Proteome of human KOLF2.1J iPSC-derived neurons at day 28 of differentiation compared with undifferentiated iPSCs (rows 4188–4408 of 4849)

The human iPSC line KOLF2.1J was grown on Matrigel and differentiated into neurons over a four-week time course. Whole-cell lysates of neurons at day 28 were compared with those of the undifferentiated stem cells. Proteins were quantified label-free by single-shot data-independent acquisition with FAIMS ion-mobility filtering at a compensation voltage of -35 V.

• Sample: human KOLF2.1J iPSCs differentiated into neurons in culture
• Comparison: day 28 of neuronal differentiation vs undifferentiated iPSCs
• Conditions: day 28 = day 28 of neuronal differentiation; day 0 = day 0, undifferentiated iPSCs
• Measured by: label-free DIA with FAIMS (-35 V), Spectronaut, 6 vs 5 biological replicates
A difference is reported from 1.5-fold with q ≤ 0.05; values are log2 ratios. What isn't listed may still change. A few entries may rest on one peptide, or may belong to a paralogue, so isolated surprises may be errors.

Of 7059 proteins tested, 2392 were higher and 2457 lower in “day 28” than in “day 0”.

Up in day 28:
gene	description	log2 fold change	replicates agreeing
RTL1	Retrotransposon-like protein 1	+0.9	6/6
EFR3B	Protein EFR3 homolog B	+0.9	6/6
GNL1	Guanine nucleotide-binding protein-like 1	+0.9	6/6
SCO2	Protein SCO2 homolog, mitochondrial	+0.9	6/6
NIT2	Omega-amidase NIT2	+0.9	6/6
NFE2L2	Nuclear factor erythroid 2-related factor 2	+0.9	6/6
ITSN1	Intersectin-1	+0.9	6/6
PMM1	Phosphomannomutase 1	+0.9	6/6
FAM8A1	Protein FAM8A1	+0.9	6/6
TMEM43	Transmembrane protein 43	+0.9	6/6
SRSF8	Serine/arginine-rich splicing factor 8	+0.9	6/6
PFDN5	Prefoldin subunit 5	+0.9	6/6
DYNLT1	Dynein light chain Tctex-type 1	+0.9	6/6
MIEF1	Mitochondrial dynamics protein MIEF1	+0.9	5/6
ETFA	Electron transfer flavoprotein subunit alpha, mitochondrial	+0.9	6/6
CHML	Rab proteins geranylgeranyltransferase component A 2	+0.9	6/6
AP3S1	AP complex subunit sigma	+0.9	6/6
STAM	Signal transducing adapter molecule 1	+0.9	6/6
ESYT2	Extended synaptotagmin-2	+0.9	6/6
NMT2	Glycylpeptide N-tetradecanoyltransferase 2	+0.9	6/6
SNF8	Vacuolar-sorting protein SNF8	+0.9	6/6
TACC1	Transforming acidic coiled-coil-containing protein 1	+0.9	3/3
HECTD3	E3 ubiquitin-protein ligase HECTD3	+0.9	6/6
DCC	Netrin receptor DCC	+0.9	6/6
ZYG11B	Protein zyg-11 homolog B	+0.9	6/6
ARG2	Arginase-2, mitochondrial	+0.9	6/6
NDUFA11	NADH dehydrogenase [ubiquinone] 1 alpha subcomplex subunit 11	+0.9	6/6
DEPDC5	GATOR1 complex protein DEPDC5	+0.9	4/4
CARS1	Cysteine--tRNA ligase, cytoplasmic	+0.9	6/6
GLS	Glutaminase kidney isoform, mitochondrial	+0.9	6/6
CPPED1	Serine/threonine-protein phosphatase CPPED1	+0.9	6/6
RPS6KA2	Ribosomal protein S6 kinase alpha-2	+0.9	6/6
PTPA	Serine/threonine-protein phosphatase 2A activator	+0.9	6/6
EMC6	ER membrane protein complex subunit 6	+0.9	6/6
ERLEC1	Endoplasmic reticulum lectin 1	+0.9	6/6
VPS45	Vacuolar protein sorting-associated protein 45	+0.9	6/6
RASA4B/RASA4	Ras GTPase-activating protein 4B	+0.9	6/6
VPS39	Vam6/Vps39-like protein	+0.9	6/6
CENPF	Centromere protein F	+0.9	6/6
CD55	Complement decay-accelerating factor	+0.9	6/6
KATNA1	Katanin p60 ATPase-containing subunit A1	+0.9	6/6
SRSF6	Serine/arginine-rich splicing factor 6	+0.9	5/6
CYB5R4	Cytochrome b5 reductase 4	+0.9	5/6
RRAGA	Ras-related GTP-binding protein A	+0.9	6/6
B3GALT6	Beta-1,3-galactosyltransferase 6	+0.9	4/4
RASA1	Ras GTPase-activating protein 1	+0.9	6/6
NARS2	Asparaginyl-tRNA synthetase	+0.9	6/6
GAPVD1	GTPase-activating protein and VPS9 domain-containing protein 1	+0.9	6/6
VPS52	Vacuolar protein sorting-associated protein 52 homolog	+0.9	6/6
ACOT2	Acyl-coenzyme A thioesterase 2, mitochondrial	+0.9	6/6
ALDH6A1	Methylmalonate-semialdehyde/malonate-semialdehyde dehydrogenase [acylating], mitochondrial	+0.9	6/6
WASHC1/WASH3P/WASH2P	WASH complex subunit 1	+0.9	6/6
USP5	Ubiquitin carboxyl-terminal hydrolase 5	+0.9	6/6
PPP3CA	Protein phosphatase 3 catalytic subunit alpha	+0.9	6/6
IFT25	Intraflagellar transport protein 25 homolog	+0.8	6/6
IFIT5	Interferon-induced protein with tetratricopeptide repeats 5	+0.8	6/6
NIT1	Deaminated glutathione amidase	+0.8	6/6
AGTPBP1	Cytosolic carboxypeptidase 1	+0.8	6/6
GPRASP2	G-protein coupled receptor-associated sorting protein 2	+0.8	6/6
LAMP2	Lysosome-associated membrane glycoprotein 2	+0.8	4/4
CIAO3	Cytosolic iron-sulfur assembly component 3	+0.8	5/5
MSL3	MSL complex subunit 3	+0.8	6/6
MGRN1	E3 ubiquitin-protein ligase MGRN1	+0.8	6/6
NAXE	NAD(P)H-hydrate epimerase	+0.8	6/6
COPS7B	COP9 signalosome complex subunit 7b	+0.8	6/6
TMEM160	Transmembrane protein 160	+0.8	6/6
SH3GLB2	Endophilin-B2	+0.8	6/6
TMEM219	Insulin-like growth factor-binding protein 3 receptor	+0.8	5/5
MAPRE1	Microtubule-associated protein RP/EB family member 1	+0.8	6/6
RAPGEF2	Rap guanine nucleotide exchange factor 2	+0.8	6/6
MRPL2	Large ribosomal subunit protein uL2m	+0.8	5/6
NDUFB10	NADH dehydrogenase [ubiquinone] 1 beta subcomplex subunit 10	+0.8	6/6
ACSL4	Long-chain-fatty-acid--CoA ligase 4	+0.8	6/6
APP	Amyloid-beta precursor protein	+0.8	6/6
APBB1	Amyloid beta precursor protein binding family B member 1	+0.8	6/6
MSI1	RNA-binding protein Musashi homolog 1	+0.8	6/6
DLD	Dihydrolipoyl dehydrogenase, mitochondrial	+0.8	6/6
LPGAT1	Acyl-CoA:lysophosphatidylglycerol acyltransferase 1	+0.8	6/6
PRR36	Proline-rich protein 36	+0.8	6/6
VPS26A	Vacuolar protein sorting-associated protein 26A	+0.8	6/6
PPP2R2A	Serine/threonine-protein phosphatase 2A 55 kDa regulatory subunit B alpha isoform	+0.8	6/6
GOPC	Golgi-associated PDZ and coiled-coil motif-containing protein	+0.8	6/6
MCCC1	Methylcrotonoyl-CoA carboxylase subunit alpha, mitochondrial	+0.8	6/6
ECI1	Enoyl-CoA delta isomerase 1, mitochondrial	+0.8	6/6
PACSIN2	Protein kinase C and casein kinase substrate in neurons protein 2	+0.8	6/6
LARP6	La-related protein 6	+0.8	6/6
LDHB	L-lactate dehydrogenase B chain	+0.8	5/6
TMEM70	Transmembrane protein 70, mitochondrial	+0.8	6/6
USP32	Ubiquitin carboxyl-terminal hydrolase 32	+0.8	6/6
MTCL2	Microtubule cross-linking factor 2	+0.8	6/6
FABP7	Fatty acid-binding protein, brain	+0.8	6/6
C1orf198	Uncharacterized protein C1orf198	+0.8	6/6
SCAPER	S phase cyclin A-associated protein in the endoplasmic reticulum	+0.8	6/6
PTRH1	Peptidyl-tRNA hydrolase	+0.8	6/6
SPIN1	Spindlin-1	+0.8	5/6
KGD4	Alpha-ketoglutarate dehydrogenase component 4	+0.8	6/6
CDR2L	Cerebellar degeneration-related protein 2-like	+0.8	5/5
GPX4	Phospholipid hydroperoxide glutathione peroxidase GPX4	+0.8	6/6
CSRNP2	Cysteine/serine-rich nuclear protein 2	+0.8	5/5
MT-CO2	Cytochrome c oxidase subunit 2	+0.8	6/6
LIN28B	Lin-28 homolog B	+0.8	6/6
SP4	Transcription factor Sp4	+0.8	2/2
EXOC6B	Exocyst complex component 6B	+0.8	6/6
HSD17B11	Estradiol 17-beta-dehydrogenase 11	+0.8	5/5
NDUFB6	NADH dehydrogenase [ubiquinone] 1 beta subcomplex subunit 6	+0.8	6/6
GPAA1	GPI-anchor transamidase component GPAA1	+0.8	6/6
NKAP	NF-kappa-B-activating protein	+0.8	6/6
DCAF5	DDB1- and CUL4-associated factor 5	+0.8	6/6
MAP1S	Microtubule-associated protein 1S	+0.8	6/6
RMDN3	Regulator of microtubule dynamics protein 3	+0.8	6/6

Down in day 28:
gene name	protein	log2 fold change	replicates agreeing
VPS37A	Vacuolar protein sorting-associated protein 37A	-0.8	5/5
SMU1	WD40 repeat-containing protein SMU1	-0.8	6/6
STT3A	Dolichyl-diphosphooligosaccharide--protein glycosyltransferase subunit STT3A	-0.8	6/6
FUBP1	Far upstream element-binding protein 1	-0.8	6/6
LUC7L	Putative RNA-binding protein Luc7-like 1	-0.8	6/6
CUEDC2	CUE domain-containing protein 2	-0.8	6/6
DRG2	Developmentally-regulated GTP-binding protein 2	-0.8	6/6
FUS	RNA-binding protein FUS	-0.8	6/6
NQO2	Ribosyldihydronicotinamide dehydrogenase [quinone]	-0.8	6/6
NCSTN	Nicastrin	-0.8	3/3
DDX5	Probable ATP-dependent RNA helicase DDX5	-0.8	6/6
QPCTL	Glutaminyl-peptide cyclotransferase-like protein	-0.8	5/5
PCDHGB7	Protocadherin gamma-B7	-0.8	2/2
PARD6B	Partitioning defective 6 homolog beta	-0.8	5/5
RPS14	Small ribosomal subunit protein uS11	-0.8	6/6
TRIP11	Thyroid receptor-interacting protein 11	-0.8	5/6
SLX4	Structure-specific endonuclease subunit SLX4	-0.8	4/4
PRPF31	U4/U6 small nuclear ribonucleoprotein Prp31	-0.8	6/6
PGM3	Phosphoacetylglucosamine mutase	-0.8	6/6
TACO1	Translational activator of cytochrome c oxidase 1	-0.8	6/6
SLC4A1AP	Kanadaptin	-0.8	3/3
RPAP3	RNA polymerase II-associated protein 3	-0.8	6/6
CHCHD1	Small ribosomal subunit protein mS37	-0.8	6/6
PSME3	Proteasome activator complex subunit 3	-0.8	6/6
STK25	Serine/threonine-protein kinase 25	-0.8	6/6
PDIA6	Protein disulfide-isomerase A6	-0.8	6/6
EXOSC5	Exosome complex component RRP46	-0.8	6/6
COASY	Bifunctional coenzyme A synthase	-0.8	6/6
FLAD1	FAD synthase	-0.8	6/6
RPS16	Small ribosomal subunit protein uS9	-0.8	6/6
ERCC6L	DNA excision repair protein ERCC-6-like	-0.8	6/6
SNRPA	U1 small nuclear ribonucleoprotein A	-0.8	6/6
ZNF84	Zinc finger protein 84	-0.8	5/5
TKT	Transketolase	-0.8	6/6
PSMD5	26S proteasome non-ATPase regulatory subunit 5	-0.8	6/6
SLC1A1	Excitatory amino acid transporter 3	-0.8	3/3
MRPS33	Small ribosomal subunit protein mS33	-0.8	5/5
TMEM33	Transmembrane protein 33	-0.8	6/6
ZC3H7B	Zinc finger CCCH domain-containing protein 7B	-0.8	6/6
RBM15	RNA-binding protein 15	-0.8	6/6
DEK	Protein DEK	-0.8	6/6
GHDC	GH3 domain-containing protein	-0.8	5/5
EIF2S2	Eukaryotic translation initiation factor 2 subunit 2	-0.8	6/6
INTS1	Integrator complex subunit 1	-0.8	6/6
CCDC9	Coiled-coil domain-containing protein 9	-0.8	6/6
SKI	Ski oncogene	-0.8	5/5
NAPRT	Nicotinate phosphoribosyltransferase	-0.8	6/6
SELENOF	Selenoprotein F	-0.8	6/6
MAPK4	Mitogen-activated protein kinase 4	-0.8	3/3
GFPT2	Glutamine--fructose-6-phosphate aminotransferase [isomerizing] 2	-0.8	6/6
THUMPD1	THUMP domain-containing protein 1	-0.8	6/6
ATXN1L	Ataxin-1-like	-0.8	2/2
DDRGK1	DDRGK domain-containing protein 1	-0.8	6/6
LRRFIP1	Leucine-rich repeat flightless-interacting protein 1	-0.8	6/6
RASA2	Ras GTPase-activating protein 2	-0.8	5/5
N4BP1	NEDD4-binding protein 1	-0.8	6/6
RNPEP	Aminopeptidase B	-0.8	6/6
U2SURP	U2 snRNP-associated SURP motif-containing protein	-0.8	6/6
TARS2	Threonine--tRNA ligase, mitochondrial	-0.8	6/6
STARD7	StAR-related lipid transfer protein 7, mitochondrial	-0.8	6/6
MEAF6	Chromatin modification-related protein MEAF6	-0.8	6/6
SORD	Sorbitol dehydrogenase	-0.8	6/6
MCC	Colorectal mutant cancer protein	-0.8	5/5
DYSF	Dysferlin	-0.8	6/6
MIDEAS	Mitotic deacetylase associated SANT domain protein	-0.8	6/6
RSBN1L	Lysine-specific demethylase RSBN1L	-0.8	4/4
PPP1R17	Protein phosphatase 1 regulatory subunit 17	-0.8	2/2
PLAA	Phospholipase A-2-activating protein	-0.8	6/6
POLR2M	DNA-directed RNA polymerase II subunit GRINL1A	-0.8	5/5
PNMA8A	Paraneoplastic antigen-like protein 8A	-0.8	6/6
PML	Protein PML	-0.8	5/5
CRNKL1	Crooked neck-like protein 1	-0.8	6/6
MAPKAPK5	MAP kinase-activated protein kinase 5	-0.8	4/4
XRCC5	X-ray repair cross-complementing protein 5	-0.8	6/6
RTF1	RNA polymerase-associated protein RTF1 homolog	-0.8	6/6
ELP6	Elongator complex protein 6	-0.8	3/3
PRPF6	Pre-mRNA-processing factor 6	-0.8	6/6
MRGBP	MRG/MORF4L-binding protein	-0.8	5/5
AMMECR1L	AMMECR1-like protein	-0.8	4/4
TRMT11	tRNA (guanine(10)-N(2))-methyltransferase TRMT11	-0.8	6/6
MRPS30	Large ribosomal subunit protein mL65	-0.8	6/6
RAD50	DNA repair protein RAD50	-0.8	6/6
SRM	Spermidine synthase	-0.8	6/6
RIC1	Guanine nucleotide exchange factor subunit RIC1	-0.8	4/4
HMGB2	High mobility group protein B2	-0.8	6/6
TOR1AIP1	Torsin-1A-interacting protein 1	-0.8	6/6
MRPL11	Large ribosomal subunit protein uL11m	-0.8	6/6
GNPDA1	Glucosamine-6-phosphate deaminase 1	-0.8	6/6
ANGEL2	Protein angel homolog 2	-0.8	5/5
SFSWAP	Splicing factor, suppressor of white-apricot homolog	-0.8	5/5
ARHGEF18	Rho guanine nucleotide exchange factor 18	-0.8	6/6
CTU1	Cytoplasmic tRNA 2-thiolation protein 1	-0.8	6/6
COG5	Conserved oligomeric Golgi complex subunit 5	-0.8	6/6
OSBPL11	Oxysterol-binding protein-related protein 11	-0.8	6/6
MRPL13	Large ribosomal subunit protein uL13m	-0.8	6/6
MRPL39	Large ribosomal subunit protein mL39	-0.8	6/6
EXOSC1	Exosome complex component CSL4	-0.8	6/6
DNAJC10	DnaJ homolog subfamily C member 10	-0.8	6/6
RING1	E3 ubiquitin-protein ligase RING1	-0.8	6/6
CTCF	Transcriptional repressor CTCF	-0.8	6/6
LIG3	DNA ligase 3	-0.8	6/6
PDIA5	Protein disulfide-isomerase A5	-0.8	6/6
NIF3L1	NIF3-like protein 1	-0.8	6/6
GIPC1	PDZ domain-containing protein GIPC1	-0.8	6/6
RPL27A	Large ribosomal subunit protein uL15	-0.8	6/6
PGGT1B	Geranylgeranyl transferase type-1 subunit beta	-0.8	3/3
CLPX	ATP-dependent clpX-like chaperone, mitochondrial	-0.7	6/6
PPID	Peptidyl-prolyl cis-trans isomerase D	-0.7	6/6
POLR1E	DNA-directed RNA polymerase I subunit RPA49	-0.7	5/6
EEF2K	Eukaryotic elongation factor 2 kinase	-0.7	5/5
MORC2	ATPase MORC2	-0.7	6/6